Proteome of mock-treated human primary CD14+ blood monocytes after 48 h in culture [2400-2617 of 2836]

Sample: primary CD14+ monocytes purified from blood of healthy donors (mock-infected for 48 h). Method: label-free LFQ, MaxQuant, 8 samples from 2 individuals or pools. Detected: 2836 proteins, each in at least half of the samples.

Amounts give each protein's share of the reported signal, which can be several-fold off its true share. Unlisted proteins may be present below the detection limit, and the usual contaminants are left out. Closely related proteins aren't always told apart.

2400. HGH1 [Q9BTY7]; 11 ppm
2401. MMGT1 [Q8N4V1]; 11 ppm
2402. S100A12 [P80511]; 11 ppm, detected in 6 of 8
2403. MFN2 [O95140]; 11 ppm
2404. GATD1 [Q8NB37]; 11 ppm, detected in 7 of 8
2405. TOMM40L [Q969M1]; 11 ppm
2406. RBBP5 [Q15291]; 11 ppm
2407. TMBIM6 [P55061]; 11 ppm, detected in 7 of 8
2408. HEATR5A [Q86XA9]; 11 ppm
2409. CRYZL1 [O95825]; 11 ppm
2410. RDH14 [Q9HBH5]; 11 ppm
2411. STK24 [Q9Y6E0]; 11 ppm, detected in 7 of 8
2412. TFG [Q92734]; 11 ppm, detected in 7 of 8
2413. CYTH1/CYTH4/CYTH2/… [Q15438]; 11 ppm, detected in 7 of 8
2414. RNPS1 [Q15287]; 11 ppm, detected in 7 of 8
2415. CCZ1/CCZ1B [P86791]; 11 ppm
2416. IL1B [P01584]; 11 ppm
2417. ATG4B [Q9Y4P1]; 11 ppm, detected in 7 of 8
2418. LAMTOR2 [Q9Y2Q5]; 11 ppm
2419. GIMAP5 [Q96F15]; 11 ppm, detected in 7 of 8
2420. MEMO1 [Q9Y316]; 11 ppm
2421. UBE2L6 [O14933]; 11 ppm
2422. NDUFB6 [O95139]; 11 ppm
2423. PPP4R3A [Q6IN85]; 11 ppm
2424. SLC12A9 [Q9BXP2]; 11 ppm
2425. RAB22A [Q9UL26]; 10 ppm
2426. STK39 [Q9UEW8]; 10 ppm
2427. SDF2 [Q99470]; 10 ppm, detected in 7 of 8
2428. APOBR [Q0VD83]; 10 ppm
2429. RBM4/RBM4B [Q9BWF3]; 10 ppm
2430. PATL1 [Q86TB9]; 10 ppm
2431. CKB [P12277]; 10 ppm
2432. DRAP1 [Q14919]; 10 ppm
2433. YTHDC1 [Q96MU7]; 10 ppm
2434. PRSS57 [Q6UWY2]; 10 ppm, detected in 7 of 8
2435. PFKFB3 [Q16875]; 10 ppm
2436. DBT [P11182]; 10 ppm
2437. AK9 [Q5TCS8]; 10 ppm
2438. ARFGAP1 [Q8N6T3]; 10 ppm
2439. ATP2B1 [P20020]; 10 ppm
2440. PMVK [Q15126]; 10 ppm
2441. HEATR3 [Q7Z4Q2]; 10 ppm
2442. APOOL [Q6UXV4]; 10 ppm
2443. GET4 [Q7L5D6]; 10 ppm
2444. CUTA [O60888]; 10 ppm
2445. CLEC5A [Q9NY25]; 10 ppm
2446. CARS2 [Q9HA77]; 10 ppm
2447. AGPAT3 [Q9NRZ7]; 10 ppm
2448. PIK3C3 [Q8NEB9]; 10 ppm
2449. COQ9 [O75208]; 10 ppm
2450. ROCK1 [Q13464]; 9.9 ppm
2451. ARHGEF10L [Q9HCE6]; 9.9 ppm
2452. B3GAT3 [O94766]; 9.9 ppm
2453. PEF1 [Q9UBV8]; 9.9 ppm, detected in 7 of 8
2454. RANBP2 [P49792]; 9.9 ppm, detected in 5 of 8
2455. CSGALNACT2 [Q8N6G5]; 9.9 ppm
2456. PCID2 [Q5JVF3]; 9.9 ppm
2457. HEATR5B [Q9P2D3]; 9.8 ppm
2458. GFM1 [Q96RP9]; 9.8 ppm
2459. IVNS1ABP [Q9Y6Y0]; 9.8 ppm
2460. MOB4 [Q9Y3A3]; 9.8 ppm, detected in 5 of 8
2461. NAGLU [P54802]; 9.7 ppm
2462. STAG2 [Q8N3U4]; 9.7 ppm, detected in 7 of 8
2463. CMPK2 [Q5EBM0]; 9.6 ppm
2464. RPTOR [Q8N122]; 9.6 ppm
2465. PBDC1 [Q9BVG4]; 9.6 ppm, detected in 7 of 8
2466. BCAS2 [O75934]; 9.5 ppm, detected in 7 of 8
2467. C8orf82 [Q6P1X6]; 9.5 ppm
2468. LSM6 [P62312]; 9.4 ppm, detected in 7 of 8
2469. ADPRS [Q9NX46]; 9.4 ppm, detected in 7 of 8
2470. MCM4 [P33991]; 9.4 ppm
2471. PPP4R1 [Q8TF05]; 9.3 ppm
2472. NT5C [Q8TCD5]; 9.3 ppm
2473. RASA2 [Q15283]; 9.3 ppm
2474. HIKESHI [Q53FT3]; 9.3 ppm, detected in 7 of 8
2475. MYD88 [Q99836]; 9.3 ppm, detected in 7 of 8
2476. CXorf38 [Q8TB03]; 9.3 ppm, detected in 7 of 8
2477. CDK5 [Q00535]; 9.2 ppm
2478. ASMTL [O95671]; 9.2 ppm
2479. TMEM30A [Q9NV96]; 9.2 ppm, detected in 7 of 8
2480. RASSF5 [Q8WWW0]; 9.2 ppm
2481. KPNA1 [P52294]; 9.2 ppm
2482. VCPIP1 [Q96JH7]; 9.2 ppm
2483. PAXBP1 [Q9Y5B6]; 9.1 ppm
2484. ORMDL3/ORMDL1/ORMDL2 [Q8N138]; 9.1 ppm
2485. PGRMC1 [O00264]; 9.1 ppm
2486. IDE [P14735]; 9.1 ppm
2487. TMPPE [Q6ZT21]; 9.1 ppm
2488. ITPR2 [Q14571]; 9.1 ppm
2489. NAAA [Q02083]; 9.1 ppm
2490. PPP6R3 [Q5H9R7]; 9 ppm
2491. RBM25 [P49756]; 9 ppm
2492. TFCP2 [Q12800]; 9 ppm, detected in 7 of 8
2493. ATP6V0A2 [Q9Y487]; 9 ppm
2494. MECP2 [P51608]; 8.9 ppm
2495. MROH1 [Q8NDA8]; 8.9 ppm
2496. AP1S2/AP1S1 [P56377]; 8.9 ppm
2497. SNX9 [Q9Y5X1]; 8.9 ppm, detected in 7 of 8
2498. ACOT2/ACOT1 [P49753]; 8.9 ppm, detected in 7 of 8
2499. PGP [A6NDG6]; 8.9 ppm
2500. AAK1 [Q2M2I8]; 8.8 ppm, detected in 7 of 8
2501. DDX41 [Q9UJV9]; 8.8 ppm
2502. MAP3K20 [Q9NYL2]; 8.8 ppm
2503. SELENOO [Q9BVL4]; 8.7 ppm
2504. TRNT1 [Q96Q11]; 8.7 ppm
2505. EIF1/EIF1B [P41567]; 8.7 ppm
2506. FLAD1 [Q8NFF5]; 8.7 ppm
2507. MGLL [Q99685]; 8.7 ppm
2508. RAB20 [Q9NX57]; 8.6 ppm
2509. ASCC3 [Q8N3C0]; 8.6 ppm, detected in 6 of 8
2510. GDE1 [Q9NZC3]; 8.6 ppm
2511. SIGLEC7 [Q9Y286]; 8.6 ppm, detected in 7 of 8
2512. TMEM120A [Q9BXJ8]; 8.6 ppm, detected in 7 of 8
2513. MDN1 [Q9NU22]; 8.6 ppm
2514. CAMK2D/CAMK2A/CAMK2B [Q13557]; 8.5 ppm
2515. PPOX [P50336]; 8.5 ppm
2516. IRF3 [Q14653]; 8.4 ppm
2517. COPS7A [Q9UBW8]; 8.4 ppm, detected in 7 of 8
2518. TGFB1 [P01137]; 8.4 ppm, detected in 5 of 8
2519. LAS1L [Q9Y4W2]; 8.4 ppm
2520. SMARCC2 [Q8TAQ2]; 8.4 ppm, detected in 4 of 8
2521. CDC5L [Q99459]; 8.4 ppm
2522. FAM98A [Q8NCA5]; 8.4 ppm
2523. NAT1 [P18440]; 8.3 ppm, detected in 7 of 8
2524. ASH2L [Q9UBL3]; 8.3 ppm
2525. PTPN2 [P17706]; 8.3 ppm, detected in 7 of 8
2526. LTN1 [O94822]; 8.2 ppm, detected in 5 of 8
2527. UROD [P06132]; 8.2 ppm, detected in 7 of 8
2528. ALG3 [Q92685]; 8.2 ppm
2529. SP100 [P23497]; 8.2 ppm
2530. BCKDHA [P12694]; 8.2 ppm, detected in 5 of 8
2531. POLDIP3 [Q9BY77]; 8.2 ppm
2532. IGF2R [P11717]; 8.1 ppm, detected in 7 of 8
2533. TBC1D13 [Q9NVG8]; 8.1 ppm
2534. MYH15 [Q9Y2K3]; 8.1 ppm, detected in 5 of 8
2535. KDELR1 [P24390]; 8.1 ppm, detected in 7 of 8
2536. MARK2 [Q7KZI7]; 8 ppm, detected in 7 of 8
2537. GNPAT [O15228]; 8 ppm, detected in 7 of 8
2538. GSK3A [P49840]; 8 ppm
2539. NTPCR [Q9BSD7]; 8 ppm, detected in 7 of 8
2540. AKR1C3 [P42330]; 7.9 ppm
2541. PCTP [Q9UKL6]; 7.9 ppm
2542. HMBS [P08397]; 7.9 ppm
2543. ACSF2 [Q96CM8]; 7.9 ppm, detected in 7 of 8
2544. EFL1 [Q7Z2Z2]; 7.9 ppm
2545. MTOR [P42345]; 7.9 ppm
2546. SDSL [Q96GA7]; 7.8 ppm, detected in 7 of 8
2547. CTNND1 [O60716]; 7.8 ppm
2548. DNASE2 [O00115]; 7.8 ppm, detected in 6 of 8
2549. MRPL1 [Q9BYD6]; 7.8 ppm
2550. DENND4C [Q5VZ89]; 7.8 ppm
2551. EML3 [Q32P44]; 7.7 ppm
2552. PANK2 [Q9BZ23]; 7.7 ppm
2553. OGA [O60502]; 7.7 ppm, detected in 7 of 8
2554. ARFGEF1 [Q9Y6D6]; 7.7 ppm, detected in 7 of 8
2555. STRIP2/STRIP1 [Q9ULQ0]; 7.7 ppm
2556. CARD19 [Q96LW7]; 7.6 ppm, detected in 7 of 8
2557. RASAL3 [Q86YV0]; 7.6 ppm, detected in 7 of 8
2558. SERPINC1 [P01008]; 7.6 ppm, detected in 7 of 8
2559. RALGAPB [Q86X10]; 7.6 ppm
2560. GLTP [Q9NZD2]; 7.6 ppm, detected in 6 of 8
2561. TIMM23/TIMM23B [O14925]; 7.5 ppm
2562. PAPOLB/PAPOLA [Q9NRJ5]; 7.5 ppm
2563. SNX8 [Q9Y5X2]; 7.4 ppm
2564. CAPN7 [Q9Y6W3]; 7.4 ppm
2565. SIN3A [Q96ST3]; 7.3 ppm
2566. ELP3 [Q9H9T3]; 7.3 ppm
2567. ELP2 [Q6IA86]; 7.3 ppm, detected in 7 of 8
2568. DUSP23 [Q9BVJ7]; 7.3 ppm, detected in 6 of 8
2569. PHKA2 [P46019]; 7.2 ppm, detected in 7 of 8
2570. POLDIP2 [Q9Y2S7]; 7.2 ppm
2571. DHRSX [Q8N5I4]; 7.2 ppm, detected in 7 of 8
2572. ASPH [Q12797]; 7.2 ppm
2573. OTULIN [Q96BN8]; 7.2 ppm, detected in 7 of 8
2574. TRIP13 [Q15645]; 7.2 ppm
2575. TCEA1/TCEA2 [P23193]; 7.2 ppm
2576. RAB44 [Q7Z6P3]; 7.1 ppm, detected in 7 of 8
2577. GGPS1 [O95749]; 7.1 ppm, detected in 6 of 8
2578. SERPINH1 [P50454]; 7.1 ppm
2579. SNX4 [O95219]; 7.1 ppm, detected in 7 of 8
2580. PLD4 [Q96BZ4]; 7 ppm
2581. NAT10 [Q9H0A0]; 7 ppm
2582. RICTOR [Q6R327]; 7 ppm
2583. EML2 [O95834]; 7 ppm
2584. ANAPC4 [Q9UJX5]; 7 ppm
2585. FBXO7 [Q9Y3I1]; 7 ppm
2586. FPGT [O14772]; 7 ppm
2587. TRAPPC1 [Q9Y5R8]; 7 ppm, detected in 7 of 8
2588. TBC1D5 [Q92609]; 6.9 ppm
2589. INTS5 [Q6P9B9]; 6.9 ppm
2590. MYBBP1A [Q9BQG0]; 6.9 ppm
2591. LYST [Q99698]; 6.9 ppm
2592. RCOR1/RCOR3/RCOR2 [Q9UKL0]; 6.9 ppm
2593. LDAH [Q9H6V9]; 6.8 ppm
2594. PIGU [Q9H490]; 6.8 ppm, detected in 7 of 8
2595. CAPRIN1 [Q14444]; 6.8 ppm, detected in 7 of 8
2596. EIF4B [P23588]; 6.8 ppm
2597. PPP2R5A [Q15172]; 6.8 ppm, detected in 7 of 8
2598. ARSA [P15289]; 6.7 ppm
2599. SCAMP1 [O15126]; 6.7 ppm, detected in 4 of 8
2600. NARS2 [Q96I59]; 6.7 ppm
2601. GALM [Q96C23]; 6.7 ppm, detected in 6 of 8
2602. WDR81 [Q562E7]; 6.7 ppm
2603. RAB3GAP1 [Q15042]; 6.7 ppm
2604. SMG9 [Q9H0W8]; 6.7 ppm
2605. RFC5 [P40937]; 6.6 ppm, detected in 6 of 8
2606. IPO11 [Q9UI26]; 6.6 ppm
2607. TBCD [Q9BTW9]; 6.5 ppm
2608. EIF3J [O75822]; 6.5 ppm
2609. CIAPIN1 [Q6FI81]; 6.5 ppm
2610. CISD1 [Q9NZ45]; 6.5 ppm
2611. TMEM214 [Q6NUQ4]; 6.5 ppm
2612. UBXN4 [Q92575]; 6.5 ppm, detected in 7 of 8
2613. CLPX [O76031]; 6.5 ppm
2614. TRAPPC2B/TRAPPC2 [P0DI82]; 6.5 ppm
2615. HDDC2 [Q7Z4H3]; 6.4 ppm
2616. HEATR1 [Q9H583]; 6.4 ppm
2617. IKBIP [Q70UQ0]; 6.3 ppm